## 110676505 (Uncharacterized protein), Aedes aegypti

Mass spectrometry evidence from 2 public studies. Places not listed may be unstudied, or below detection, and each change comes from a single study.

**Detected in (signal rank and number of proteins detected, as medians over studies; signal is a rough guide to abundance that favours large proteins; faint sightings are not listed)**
* testis (Aedes aegypti with Wolbachia pipientis) | rank 190 of 2400 (1 study)
* larva | rank 580 of 860 (1 study)

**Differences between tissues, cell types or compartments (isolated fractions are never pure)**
* Aedes aegypti | early embryo vs testis | quantified only in testis (n=3)